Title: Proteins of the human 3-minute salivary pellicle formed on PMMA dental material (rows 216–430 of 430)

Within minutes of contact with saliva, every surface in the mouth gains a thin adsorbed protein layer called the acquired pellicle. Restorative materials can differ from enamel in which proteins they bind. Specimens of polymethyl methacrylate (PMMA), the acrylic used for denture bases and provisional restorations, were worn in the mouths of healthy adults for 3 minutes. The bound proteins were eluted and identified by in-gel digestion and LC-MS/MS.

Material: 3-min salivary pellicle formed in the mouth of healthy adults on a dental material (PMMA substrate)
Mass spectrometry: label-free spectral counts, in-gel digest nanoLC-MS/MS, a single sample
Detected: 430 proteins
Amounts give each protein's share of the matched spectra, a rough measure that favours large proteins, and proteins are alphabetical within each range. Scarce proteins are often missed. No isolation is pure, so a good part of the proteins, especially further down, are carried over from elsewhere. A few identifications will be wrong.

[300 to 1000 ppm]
gene	accession	protein_name
ACAT2	Q9BWD1	Acetyl-CoA acetyltransferase, cytosolic
ACP1	P24666	Low molecular weight phosphotyrosine protein phosphatase
ACTA1	P68133	Actin, alpha skeletal muscle
ACTR2	P61160	Actin-related protein 2
ACTR3	P61158	Actin-related protein 3
AHCY	P23526	Adenosylhomocysteinase
AKR1A1	P14550	Aldo-keto reductase family 1 member A1
ALDH9A1	P49189	4-trimethylaminobutyraldehyde dehydrogenase
ALOX12B	O75342	Arachidonate 12-lipoxygenase, 12R-type
ANXA11	P50995	Annexin A11
ANXA7	P20073	Annexin A7
ANXA8	P13928	Annexin A8
AP1B1	Q10567	AP-1 complex subunit beta-1
APOA2	P02652	Apolipoprotein A-II
APOD	P05090	Apolipoprotein D
APOE	P02649	Apolipoprotein E
ARF4	P18085	ADP-ribosylation factor 4
ARF5	P84085	ADP-ribosylation factor 5
ARHGDIA	P52565	Rho GDP-dissociation inhibitor 1
ARHGDIB	P52566	Rho GDP-dissociation inhibitor 2
ASAH1	Q13510	Acid ceramidase
ATP6AP2	O75787	Renin receptor
B2M	P61769	Beta-2-microglobulin
BLMH	Q13867	Bleomycin hydrolase
BLVRB	P30043	Flavin reductase (NADPH)
BPI	P17213	Bactericidal permeability-increasing protein
C2orf54	CB054_HUMAN	Uncharacterized protein C2orf54
CALML3	P27482	Calmodulin-like protein 3
CALR	P27797	Calreticulin
CAMP	P49913	Cathelicidin antimicrobial peptide
CAPZA1	P52907	F-actin-capping protein subunit alpha-1
CAPZB	P47756	F-actin-capping protein subunit beta
CASP14	P31944	Caspase-14
CAST	P20810	Calpastatin
CAT	P04040	Catalase
CCT5	P48643	T-complex protein 1 subunit epsilon
CCT6A	P40227	T-complex protein 1 subunit zeta
CD59	P13987	CD59 glycoprotein
CD9	P21926	CD9 antigen
CDC37	Q16543	Hsp90 co-chaperone Cdc37
CDC42	P60953	Cell division control protein 42 homolog
CDSN	Q15517	Corneodesmosin
CEACAM5	P06731	Cell adhesion molecule CEACAM5
CFH	P08603	Complement factor H
CHMP2A	O43633	Charged multivesicular body protein 2a
CHMP5	Q9NZZ3	Charged multivesicular body protein 5
CLIC3	O95833	Chloride intracellular channel protein 3
CNN3	Q15417	Calponin-3
CORO1A	P31146	Coronin-1A
CPNE2/CPNE3/CPNE9	Q96FN4	Copine-2
CRYAB	P02511	Alpha-crystallin B chain
CSTA	P01040	Cystatin-A
CTNNA1	P35221	Catenin alpha-1
CXCL5	P42830	C-X-C motif chemokine 5
DAG1	Q14118	Dystroglycan 1
DBNL	Q9UJU6	Drebrin-like protein
DCD	P81605	Dermcidin
DCTN2	Q13561	Dynactin subunit 2
DDX39A/DDX39B	O00148	ATP-dependent RNA helicase DDX39A
DNAJB9	Q9UBS3	DnaJ homolog subfamily B member 9
DSC3	Q14574	Desmocollin-3
DSTN	P60981	Destrin
DUSP3	P51452	Dual specificity protein phosphatase 3
EEF1B2	P24534	Elongation factor 1-beta
EIF4A1	P60842	Eukaryotic initiation factor 4A-I
EIF4H	Q15056	Eukaryotic translation initiation factor 4H
ELANE	P08246	Neutrophil elastase
EPS8L1	Q8TE68	Epidermal growth factor receptor kinase substrate 8-like protein 1
ERP44	Q9BS26	Endoplasmic reticulum resident protein 44
FKBP3	Q00688	Peptidyl-prolyl cis-trans isomerase FKBP3
FLG	P20930	Filaggrin
FMOD	Q06828	Fibromodulin
FOLR1	P15328	Folate receptor alpha
FUBP1/KHSRP	Q96AE4	Far upstream element-binding protein 1
G6PD	P11413	Glucose-6-phosphate 1-dehydrogenase
GCA	P28676	Grancalcin
GDI2	P50395	Rab GDP dissociation inhibitor beta
GGCT	O75223	Gamma-glutamylcyclotransferase
GLRX3	O76003	Glutaredoxin-3
GLTP	Q9NZD2	Glycolipid transfer protein
GM2A	P17900	Ganglioside GM2 activator
GNG12	Q9UBI6	Guanine nucleotide-binding protein G(I)/G(S)/G(O) subunit gamma-12
GRN	P28799	Progranulin
H1-2/H1-3/H1-4	P16403	Histone H1.2
H2AC4/H2AC6/H2AC7/…	P04908	Histone H2A type 1-B/E
H3-4/H3C1/H3C15/…	Q16695	Histone H3.1t
HBD	P02042	Hemoglobin subunit delta
HEBP1	Q9NRV9	Heme-binding protein 1
HNRNPA1	P09651	Heterogeneous nuclear ribonucleoprotein A1
HNRNPA2B1	P22626	Heterogeneous nuclear ribonucleoproteins A2/B1
HNRNPD	Q14103	Heterogeneous nuclear ribonucleoprotein D0
HNRNPH1	P31943	Heterogeneous nuclear ribonucleoprotein H
HPCAL4	Q9UM19	Hippocalcin-like protein 4
HPX	P02790	Hemopexin
HSD17B4	P51659	Peroxisomal multifunctional enzyme type 2
HSP90B1	P14625	Endoplasmin
HSPD1	P10809	60 kDa heat shock protein, mitochondrial
IGHV3-23/IGHV3-30/IGHV3-35	P01764	Immunoglobulin heavy variable 3-23
IGKV3-20	P01619	Immunoglobulin kappa variable 3-20
IL1RN	P18510	Interleukin-1 receptor antagonist protein
IST1	P53990	IST1 homolog
ITGAM	P11215	Integrin alpha-M
KHSRP	Q92945	Far upstream element-binding protein 2
KLK1	P06870	Kallikrein-1
KLK12	Q9UKR0	Kallikrein-12
KRT6B	P04259	Keratin, type II cytoskeletal 6B
KRT82	Q9NSB4	Keratin, type II cuticular Hb2
LCN2	P80188	Neutrophil gelatinase-associated lipocalin
LDHA	P00338	L-lactate dehydrogenase A chain
LRRC26	Q2I0M4	Leucine-rich repeat-containing protein 26
LSR	Q86X29	Lipolysis-stimulated lipoprotein receptor
LY6D	Q14210	Lymphocyte antigen 6D
MAPK3	P27361	Mitogen-activated protein kinase 3
MDH2	P40926	Malate dehydrogenase, mitochondrial
MIF	P14174	Macrophage migration inhibitory factor
MMP9	P14780	Matrix metalloproteinase-9
MTPN	P58546	Myotrophin
MUC21	Q5SSG8	Mucin-21
MYH14	Q7Z406	Myosin-14
NACA	E9PAV3	Nascent polypeptide-associated complex subunit alpha, muscle-specific form
NME1	P15531	Nucleoside diphosphate kinase A
NME2	P22392	Nucleoside diphosphate kinase B
NPEPPS	P55786	Puromycin-sensitive aminopeptidase
NUCB1	Q02818	Nucleobindin-1
OSTF1	Q92882	Osteoclast-stimulating factor 1
P0DOX2	P0DOX2	Immunoglobulin alpha-2 heavy chain
P0DOX7	P0DOX7	Immunoglobulin kappa light chain
PCBP2	Q15366	Poly(rC)-binding protein 2
PDIA6	Q15084	Protein disulfide-isomerase A6
PDLIM1	O00151	PDZ and LIM domain protein 1
PICALM	Q13492	Phosphatidylinositol-binding clathrin assembly protein
PKP3	Q9Y446	Plakophilin-3
PLEC	Q15149	Plectin
POF1B	Q8WVV4	Protein POF1B
PON1	P27169	Serum paraoxonase/arylesterase 1
PPA1	Q15181	Inorganic pyrophosphatase
PPIB	P23284	Peptidyl-prolyl cis-trans isomerase B
PPP1R13L	Q8WUF5	RelA-associated inhibitor
PPP2CA/PPP2CB	P67775	Serine/threonine-protein phosphatase 2A catalytic subunit alpha isoform
PPP2R1A	P30153	Serine/threonine-protein phosphatase 2A 65 kDa regulatory subunit A alpha isoform
PRSS8	Q16651	Prostasin
PRTN3	P24158	Myeloblastin
PSMA6	P60900	Proteasome subunit alpha type-6
PSMB6	P28072	Proteasome subunit beta type-6
PSME1	Q06323	Proteasome activator complex subunit 1
PTBP1	P26599	Polypyrimidine tract-binding protein 1
PYCARD	Q9ULZ3	Apoptosis-associated speck-like protein containing a CARD
PYGB	P11216	Glycogen phosphorylase, brain form
QARS1	P47897	Glutamine--tRNA ligase
RAB10	P61026	Ras-related protein Rab-10
RAB11A/RAB11B	P62491	Ras-related protein Rab-11A
RAB1A/RAB1B	P62820	Ras-related protein Rab-1A
RAB2A	P61019	Ras-related protein Rab-2A
RAB6B	Q9NRW1	Ras-related protein Rab-6B
RAD23B	P54727	UV excision repair protein RAD23 homolog B
RALA	P11233	Ras-related protein Ral-A
RAN	P62826	GTP-binding nuclear protein Ran
RAP1A/RAP1B/RAP1BL	P62834	Ras-related protein Rap-1A
RHOA	P61586	Transforming protein RhoA
RHOG	P84095	Rho-related GTP-binding protein RhoG
RNASE3	P12724	Eosinophil cationic protein
RPL11	P62913	Large ribosomal subunit protein uL5
RPL22	P35268	Large ribosomal subunit protein eL22
RPS12	P25398	Small ribosomal subunit protein eS12
RPS14	P62263	Small ribosomal subunit protein uS11
RPS3	P23396	Small ribosomal subunit protein uS3
S100A16	Q96FQ6	Protein S100-A16
S100A2	P29034	Protein S100-A2
S100A6	P06703	Protein S100-A6
SAA1/SAA2	P0DJI8	Serum amyloid A-1 protein
SCP2	NLTP_HUMAN	Non-specific lipid-transfer protein
SDCBP2	Q9H190	Syntenin-2
SERPINA1	P01009	Alpha-1-antitrypsin
SERPINB13	Q9UIV8	Serpin B13
SERPINB2	P05120	Plasminogen activator inhibitor 2
SFRP1	Q8N474	Secreted frizzled-related protein 1
SH3GL1	Q99961	Endophilin-A2
SH3GLB1	Q9Y371	Endophilin-B1
SH3GLB2	Q9NR46	Endophilin-B2
SIL1	Q9H173	Nucleotide exchange factor SIL1
SLK	Q9H2G2	STE20-like serine/threonine-protein kinase
SLURP2	P0DP57	Secreted Ly-6/uPAR domain-containing protein 2
SOSTDC1	Q6X4U4	Sclerostin domain-containing protein 1
SPRR1A	P35321	Cornifin-A
SPRR1B	P22528	Cornifin-B
SPRR2A/SPRR2D/SPRR2E	P35326	Small proline-rich protein 2A
SPTAN1	Q13813	Spectrin alpha chain, non-erythrocytic 1
SUGT1	Q9Y2Z0	Protein SGT1 homolog
SYNCRIP	O60506	Heterogeneous nuclear ribonucleoprotein Q
TARS1	P26639	Threonine--tRNA ligase 1, cytoplasmic
TCP1	P17987	T-complex protein 1 subunit alpha
TF	P02787	Serotransferrin
TIMP1	P01033	Metalloproteinase inhibitor 1
TKT	P29401	Transketolase
TLN1	Q9Y490	Talin-1
TMPRSS11D	O60235	Transmembrane protease serine 11D
TMPRSS11E	Q9UL52	Transmembrane protease serine 11E
TOM1	O60784	Target of Myb1 membrane trafficking protein
TPD52	P55327	Tumor protein D52
TPD52L2	O43399	Tumor protein D54
TPI1	P60174	Triosephosphate isomerase
TPM3	P06753	Tropomyosin alpha-3 chain
TPPP3	Q9BW30	Tubulin polymerization-promoting protein family member 3
TUBA4A	P68366	Tubulin alpha-4A chain
TUBB	P07437	Tubulin beta chain
UGP2	Q16851	UTP--glucose-1-phosphate uridylyltransferase
USP5	P45974	Ubiquitin carboxyl-terminal hydrolase 5
VCL	P18206	Vinculin
VIM	P08670	Vimentin
VPS4B	O75351	Vacuolar protein sorting-associated protein 4B
VTN	P04004	Vitronectin
WDR1	O75083	WD repeat-containing protein 1
XP32	XP32_HUMAN	Skin-specific protein 32
YWHAG	P61981	14-3-3 protein gamma
ZNF185	O15231	Zinc finger protein 185